**Protein abundance in human SK-MEL-28 melanoma cells (1 to 245 of 10816)**

SK-MEL-28 is a human cutaneous melanoma cell line. It was profiled as an untreated parental line, one of a panel chosen to cover expression of as many solute carrier (SLC) transporters as possible. Cells were grown to confluence in serum-containing DMEM, lysed whole, digested and fractionated at high pH before label-free LC-MS/MS.

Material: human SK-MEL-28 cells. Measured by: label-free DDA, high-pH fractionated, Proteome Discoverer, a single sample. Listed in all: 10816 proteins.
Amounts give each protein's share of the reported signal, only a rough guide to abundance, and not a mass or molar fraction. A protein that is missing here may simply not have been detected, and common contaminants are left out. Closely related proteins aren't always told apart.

VIM (Vimentin) [P08670]	2.8%
PKM (Pyruvate kinase PKM) [P14618]	1.1%
GAPDH (Glyceraldehyde-3-phosphate dehydrogenase) [P04406]	0.95%
AHNAK (Neuroblast differentiation-associated protein AHNAK) [Q09666]	0.89%
ENO1 (Alpha-enolase) [P06733]	0.86%
FLNA (Filamin-A) [P21333]	0.73%
EEF2 (Elongation factor 2) [P13639]	0.7%
LMNA (Prelamin-A/C) [P02545]	0.69%
PLEC (Plectin) [Q15149]	0.69%
ACTB (Actin, cytoplasmic 1) [P60709]	0.68%
HSPA8 (Heat shock cognate 71 kDa protein) [P11142]	0.62%
LDHA (L-lactate dehydrogenase A chain) [P00338]	0.57%
VCP (Transitional endoplasmic reticulum ATPase) [P55072]	0.55%
HSPD1 (60 kDa heat shock protein, mitochondrial) [P10809]	0.52%
CAPG (Macrophage-capping protein) [P40121]	0.52%
HSPA5 (Endoplasmic reticulum chaperone BiP) [P11021]	0.52%
MYH9 (Myosin-9) [P35579]	0.48%
H4C1 (Histone H4) [P62805]	0.48%
ACTN4 (Alpha-actinin-4) [O43707]	0.46%
DYNC1H1 (Cytoplasmic dynein 1 heavy chain 1) [Q14204]	0.45%
SPTAN1 (Spectrin alpha chain, non-erythrocytic 1) [Q13813]	0.44%
ANXA2 (Annexin A2) [P07355]	0.4%
TLN1 (Talin-1) [Q9Y490]	0.4%
P4HB (Protein disulfide-isomerase) [P07237]	0.38%
PDIA3 (Protein disulfide-isomerase A3) [P30101]	0.37%
FASN (Fatty acid synthase) [P49327]	0.34%
SPTBN1 (Spectrin beta chain, non-erythrocytic 1) [Q01082]	0.34%
PGK1 (Phosphoglycerate kinase 1) [P00558]	0.33%
NPM1 (Nucleophosmin) [P06748]	0.33%
IQGAP1 (Ras GTPase-activating-like protein IQGAP1) [P46940]	0.31%
NCL (Nucleolin) [P19338]	0.3%
TKT (Transketolase) [P29401]	0.3%
HSP90AB1 (Heat shock protein HSP 90-beta) [P08238]	0.3%
ANXA5 (Annexin A5) [P08758]	0.3%
HSPA9 (Stress-70 protein, mitochondrial) [P38646]	0.29%
ATP5F1B (ATP synthase F(1) complex subunit beta, mitochondrial) [P06576]	0.29%
LDHB (L-lactate dehydrogenase B chain) [P07195]	0.28%
YWHAZ (14-3-3 protein zeta/delta) [P63104]	0.28%
ACTN1 (Alpha-actinin-1) [P12814]	0.27%
CALR (Calreticulin) [P27797]	0.27%
HSP90AA1 (Heat shock protein HSP 90-alpha) [P07900]	0.27%
PRKDC (DNA-dependent protein kinase catalytic subunit) [P78527]	0.26%
HNRNPA2B1 (Heterogeneous nuclear ribonucleoproteins A2/B1) [P22626]	0.26%
HNRNPM (Heterogeneous nuclear ribonucleoprotein M) [P52272]	0.25%
HSP90B1 (Endoplasmin) [P14625]	0.25%
ANXA1 (Annexin A1) [P04083]	0.24%
ANXA6 (Annexin A6) [P08133]	0.23%
CLTC (Clathrin heavy chain 1) [Q00610]	0.23%
ATP1A1 (Sodium/potassium-transporting ATPase subunit alpha-1) [P05023]	0.22%
TPI1 (Triosephosphate isomerase) [P60174]	0.22%
PYGB (Glycogen phosphorylase, brain form) [P11216]	0.22%
CAP1 (Adenylyl cyclase-associated protein 1) [Q01518]	0.21%
HNRNPU (Heterogeneous nuclear ribonucleoprotein U) [Q00839]	0.21%
HNRNPK (Heterogeneous nuclear ribonucleoprotein K) [P61978]	0.21%
ATP5F1A (ATP synthase F(1) complex subunit alpha, mitochondrial) [P25705]	0.21%
SND1 (Staphylococcal nuclease domain-containing protein 1) [Q7KZF4]	0.21%
PDIA4 (Protein disulfide-isomerase A4) [P13667]	0.21%
RRBP1 (Ribosome-binding protein 1) [Q9P2E9]	0.2%
RPS3A (Small ribosomal subunit protein eS1) [P61247]	0.2%
HSPA4 (Heat shock 70 kDa protein 4) [P34932]	0.19%
RPL4 (Large ribosomal subunit protein uL4) [P36578]	0.19%
CALU (Calumenin) [O43852]	0.19%
CCT8 (T-complex protein 1 subunit theta) [P50990]	0.19%
HNRNPA3 (Heterogeneous nuclear ribonucleoprotein A3) [P51991]	0.19%
CCT3 (T-complex protein 1 subunit gamma) [P49368]	0.18%
RPS3 (Small ribosomal subunit protein uS3) [P23396]	0.18%
EEF1G (Elongation factor 1-gamma) [P26641]	0.17%
XRCC6 (X-ray repair cross-complementing protein 6) [P12956]	0.17%
PHGDH (D-3-phosphoglycerate dehydrogenase) [O43175]	0.17%
CCT2 (T-complex protein 1 subunit beta) [P78371]	0.17%
TUFM (Elongation factor Tu, mitochondrial) [P49411]	0.16%
CANX (Calnexin) [P27824]	0.16%
UBA1 (Ubiquitin-like modifier-activating enzyme 1) [P22314]	0.16%
EPRS1 (Bifunctional glutamate/proline--tRNA ligase) [P07814]	0.16%
HK2 (Hexokinase-2) [P52789]	0.16%
WDR1 (WD repeat-containing protein 1) [O75083]	0.16%
PDIA6 (Protein disulfide-isomerase A6) [Q15084]	0.16%
MSN (Moesin) [P26038]	0.15%
SFPQ (Splicing factor, proline- and glutamine-rich) [P23246]	0.15%
PRKCSH (Glucosidase 2 subunit beta) [P14314]	0.15%
MDH1 (Malate dehydrogenase, cytoplasmic) [P40925]	0.15%
RPL7A (Large ribosomal subunit protein eL8) [P62424]	0.15%
GSTO1 (Glutathione S-transferase omega-1) [P78417]	0.15%
RPL3 (Large ribosomal subunit protein uL3) [P39023]	0.15%
RPL6 (Large ribosomal subunit protein eL6) [Q02878]	0.15%
LGALS3 (Galectin-3) [P17931]	0.15%
HADHA (Trifunctional enzyme subunit alpha, mitochondrial) [P40939]	0.15%
HADHB (Trifunctional enzyme subunit beta, mitochondrial) [P55084]	0.14%
TALDO1 (Transaldolase) [P37837]	0.14%
TUBB (Tubulin beta chain) [P07437]	0.14%
XRCC5 (X-ray repair cross-complementing protein 5) [P13010]	0.14%
HNRNPC (Heterogeneous nuclear ribonucleoproteins C1/C2) [P07910]	0.14%
DHX9 (ATP-dependent RNA helicase A) [Q08211]	0.14%
TRIM28 (Transcription intermediary factor 1-beta) [Q13263]	0.14%
RPS19 (Small ribosomal subunit protein eS19) [P39019]	0.14%
STIP1 (Stress-induced-phosphoprotein 1) [P31948]	0.14%
GPI (Glucose-6-phosphate isomerase) [P06744]	0.14%
STAT1 (Signal transducer and activator of transcription 1-alpha/beta) [P42224]	0.13%
RPSA (Small ribosomal subunit protein uS2) [P08865]	0.13%
PPIB (Peptidyl-prolyl cis-trans isomerase B) [P23284]	0.13%
PARK7 (Parkinson disease protein 7) [Q99497]	0.13%
CSTB (Cystatin-B) [P04080]	0.13%
VAT1 (Synaptic vesicle membrane protein VAT-1 homolog) [Q99536]	0.13%
LRPPRC (Leucine-rich PPR motif-containing protein, mitochondrial) [P42704]	0.13%
CCT5 (T-complex protein 1 subunit epsilon) [P48643]	0.13%
IDH1 (Isocitrate dehydrogenase [NADP] cytoplasmic) [O75874]	0.13%
CSE1L (Exportin-2) [P55060]	0.13%
RAB7A (Ras-related protein Rab-7a) [P51149]	0.13%
RPL8 (Large ribosomal subunit protein uL2) [P62917]	0.13%
RPL5 (Large ribosomal subunit protein uL18) [P46777]	0.13%
CFL1 (Cofilin-1) [P23528]	0.13%
ILF3 (Interleukin enhancer-binding factor 3) [Q12906]	0.13%
RACK1 (Small ribosomal subunit protein RACK1) [P63244]	0.13%
MDH2 (Malate dehydrogenase, mitochondrial) [P40926]	0.12%
MTHFD1 (C-1-tetrahydrofolate synthase, cytoplasmic) [P11586]	0.12%
EIF3A (Eukaryotic translation initiation factor 3 subunit A) [Q14152]	0.12%
RPS9 (Small ribosomal subunit protein uS4) [P46781]	0.12%
CCT7 (T-complex protein 1 subunit eta) [Q99832]	0.12%
MAP4 (Microtubule-associated protein 4) [P27816]	0.12%
HDLBP (Vigilin) [Q00341]	0.12%
MYOF (Myoferlin) [Q9NZM1]	0.12%
RAN (GTP-binding nuclear protein Ran) [P62826]	0.12%
RPS2 (Small ribosomal subunit protein uS5) [P15880]	0.12%
MYH10 (Myosin-10) [P35580]	0.12%
RPL7 (Large ribosomal subunit protein uL30) [P18124]	0.12%
NONO (Non-POU domain-containing octamer-binding protein) [Q15233]	0.12%
EIF4A1 (Eukaryotic initiation factor 4A-I) [P60842]	0.12%
ATIC (Bifunctional purine biosynthesis protein ATIC) [P31939]	0.11%
PFN1 (Profilin-1) [P07737]	0.11%
IMMT (MICOS complex subunit MIC60) [Q16891]	0.11%
RPLP2 (Large ribosomal subunit protein P2) [P05387]	0.11%
RPL18 (Large ribosomal subunit protein eL18) [Q07020]	0.11%
PARP1 (Poly [ADP-ribose] polymerase 1) [P09874]	0.11%
CCT4 (T-complex protein 1 subunit delta) [P50991]	0.11%
ACO2 (Aconitate hydratase, mitochondrial) [Q99798]	0.11%
RPL23A (Large ribosomal subunit protein uL23) [P62750]	0.11%
RPL17 (Large ribosomal subunit protein uL22) [P18621]	0.11%
GANAB (Neutral alpha-glucosidase AB) [Q14697]	0.11%
LGALS1 (Galectin-1) [P09382]	0.11%
RPS8 (Small ribosomal subunit protein eS8) [P62241]	0.11%
ACLY (ATP-citrate synthase) [P53396]	0.11%
ACOT7 (Cytosolic acyl coenzyme A thioester hydrolase) [O00154]	0.11%
RPL15 (Large ribosomal subunit protein eL15) [P61313]	0.11%
HSPA1B (Heat shock 70 kDa protein 1B) [P0DMV9]	0.1%
CCT6A (T-complex protein 1 subunit zeta) [P40227]	0.1%
CTSB (Cathepsin B) [P07858]	0.1%
MATR3 (Matrin-3) [P43243]	0.1%
RPS11 (Small ribosomal subunit protein uS17) [P62280]	0.1%
TCP1 (T-complex protein 1 subunit alpha) [P17987]	0.1%
GCN1 (Stalled ribosome sensor GCN1) [Q92616]	0.1%
PCBP1 (Poly(rC)-binding protein 1) [Q15365]	0.1%
SCIN (Scinderin) [Q9Y6U3]	0.099%
YWHAE (14-3-3 protein epsilon) [P62258]	0.099%
HSPE1 (10 kDa heat shock protein, mitochondrial) [P61604]	0.098%
CLIC1 (Chloride intracellular channel protein 1) [O00299]	0.098%
IGF2R (Cation-independent mannose-6-phosphate receptor) [P11717]	0.097%
RPL10 (Large ribosomal subunit protein uL16) [P27635]	0.096%
ATP6V1A (V-type proton ATPase catalytic subunit A) [P38606]	0.096%
VDAC1 (Non-selective voltage-gated ion channel VDAC1) [P21796]	0.095%
RPL23 (Large ribosomal subunit protein uL14) [P62829]	0.094%
EIF4G1 (Eukaryotic translation initiation factor 4 gamma 1) [Q04637]	0.094%
RNH1 (Ribonuclease inhibitor) [P13489]	0.094%
RPS14 (Small ribosomal subunit protein uS11) [P62263]	0.093%
SHMT2 (Serine hydroxymethyltransferase, mitochondrial) [P34897]	0.092%
PA2G4 (Proliferation-associated protein 2G4) [Q9UQ80]	0.091%
RPS4X (Small ribosomal subunit protein eS4, X isoform) [P62701]	0.091%
COPA (Coatomer subunit alpha) [P53621]	0.091%
SNRNP200 (U5 small nuclear ribonucleoprotein 200 kDa helicase) [O75643]	0.091%
RPS18 (Small ribosomal subunit protein uS13) [P62269]	0.09%
SF3B1 (Splicing factor 3B subunit 1) [O75533]	0.09%
SEPTIN9 (Septin-9) [Q9UHD8]	0.09%
RPL14 (Large ribosomal subunit protein eL14) [P50914]	0.09%
RPL10A (Large ribosomal subunit protein uL1) [P62906]	0.09%
PSMD2 (26S proteasome non-ATPase regulatory subunit 2) [Q13200]	0.089%
TPR (Nucleoprotein TPR) [P12270]	0.088%
SERBP1 (SERPINE1 mRNA-binding protein 1) [Q8NC51]	0.088%
PRDX6 (Peroxiredoxin-6) [P30041]	0.088%
WARS1 (Tryptophan--tRNA ligase, cytoplasmic) [P23381]	0.088%
HMGB1 (High mobility group protein B1) [P09429]	0.087%
AHCY (Adenosylhomocysteinase) [P23526]	0.087%
PEBP1 (Phosphatidylethanolamine-binding protein 1) [P30086]	0.087%
RPLP0 (Large ribosomal subunit protein uL10) [P05388]	0.087%
KPNB1 (Importin subunit beta-1) [Q14974]	0.087%
HNRNPL (Heterogeneous nuclear ribonucleoprotein L) [P14866]	0.086%
PGAM1 (Phosphoglycerate mutase 1) [P18669]	0.086%
PSAP (Prosaposin) [P07602]	0.086%
SSB (Lupus La protein) [P05455]	0.086%
DDX17 (Probable ATP-dependent RNA helicase DDX17) [Q92841]	0.085%
IMPDH2 (Inosine-5'-monophosphate dehydrogenase 2) [P12268]	0.085%
SEC22B (Vesicle-trafficking protein SEC22b) [O75396]	0.085%
RPL13 (Large ribosomal subunit protein eL13) [P26373]	0.084%
ALDOA (Fructose-bisphosphate aldolase A) [P04075]	0.084%
NUDC (Nuclear migration protein nudC) [Q9Y266]	0.084%
DDX1 (ATP-dependent RNA helicase DDX1) [Q92499]	0.083%
HSPH1 (Heat shock protein 105 kDa) [Q92598]	0.083%
RARS1 (Arginine--tRNA ligase, cytoplasmic) [P54136]	0.083%
CYB5R3 (NADH-cytochrome b5 reductase 3) [P00387]	0.082%
DHX15 (ATP-dependent RNA helicase DHX15) [O43143]	0.082%
PPP2R1A (Serine/threonine-protein phosphatase 2A 65 kDa regulatory subunit A alpha isoform) [P30153]	0.082%
EEF1D (Elongation factor 1-delta) [P29692]	0.081%
RPN1 (Dolichyl-diphosphooligosaccharide--protein glycosyltransferase subunit 1) [P04843]	0.081%
GDI2 (Rab GDP dissociation inhibitor beta) [P50395]	0.08%
GOT2 (Aspartate aminotransferase, mitochondrial) [P00505]	0.08%
GLS (Glutaminase kidney isoform, mitochondrial) [O94925]	0.079%
UGP2 (UTP--glucose-1-phosphate uridylyltransferase) [Q16851]	0.079%
COMT (Catechol O-methyltransferase) [P21964]	0.079%
SLC3A2 (Amino acid transporter heavy chain SLC3A2) [P08195]	0.079%
RPS5 (Small ribosomal subunit protein uS7) [P46782]	0.078%
MVP (Major vault protein) [Q14764]	0.078%
LIMA1 (LIM domain and actin-binding protein 1) [Q9UHB6]	0.078%
MELTF (Melanotransferrin) [P08582]	0.077%
RPL12 (Large ribosomal subunit protein uL11) [P30050]	0.077%
VCL (Vinculin) [P18206]	0.077%
GARS1 (Glycine--tRNA ligase) [P41250]	0.077%
YWHAQ (14-3-3 protein theta) [P27348]	0.077%
RPS13 (Small ribosomal subunit protein uS15) [P62277]	0.076%
PSMC2 (26S proteasome regulatory subunit 7) [P35998]	0.076%
RTCB (RNA-splicing ligase RtcB homolog) [Q9Y3I0]	0.076%
DARS1 (Aspartate--tRNA ligase, cytoplasmic) [P14868]	0.076%
TXN (Thioredoxin) [P10599]	0.075%
MCM3 (DNA replication licensing factor MCM3) [P25205]	0.075%
TFRC (Transferrin receptor protein 1) [P02786]	0.075%
G3BP1 (Ras GTPase-activating protein-binding protein 1) [Q13283]	0.075%
OAT (Ornithine aminotransferase, mitochondrial) [P04181]	0.074%
MKI67 (Proliferation marker protein Ki-67) [P46013]	0.074%
AIFM1 (Apoptosis-inducing factor 1, mitochondrial) [O95831]	0.074%
RPL36 (Large ribosomal subunit protein eL36) [Q9Y3U8]	0.074%
PCNA (Proliferating cell nuclear antigen) [P12004]	0.073%
HYOU1 (Hypoxia up-regulated protein 1) [Q9Y4L1]	0.073%
ERP29 (Endoplasmic reticulum resident protein 29) [P30040]	0.073%
PABPC1 (Polyadenylate-binding protein 1) [P11940]	0.073%
CAD (Multifunctional protein CAD) [P27708]	0.072%
EIF3B (Eukaryotic translation initiation factor 3 subunit B) [P55884]	0.071%
RPL27 (Large ribosomal subunit protein eL27) [P61353]	0.071%
QARS1 (Glutamine--tRNA ligase) [P47897]	0.071%
UBR4 (E3 ubiquitin-protein ligase UBR4) [Q5T4S7]	0.071%
UQCRC1 (Cytochrome b-c1 complex subunit 1, mitochondrial) [P31930]	0.071%
MAPK1 (Mitogen-activated protein kinase 1) [P28482]	0.07%
SET (Protein SET) [Q01105]	0.069%
CORO1C (Coronin-1C) [Q9ULV4]	0.069%
DSTN (Destrin) [P60981]	0.068%
H2BC12L (Histone H2B type F-S) [P57053]	0.068%
HNRNPR (Heterogeneous nuclear ribonucleoprotein R) [O43390]	0.068%
RPS6 (Small ribosomal subunit protein eS6) [P62753]	0.068%
IARS1 (Isoleucine--tRNA ligase, cytoplasmic) [P41252]	0.068%

Vimentin is by far the most abundant protein, with AHNAK, filamin-A, plectin and lamin A/C also near the top, a cytoskeletal profile typical of mesenchymal-like melanoma cells. Macrophage-capping protein (CAPG) ranks unusually high.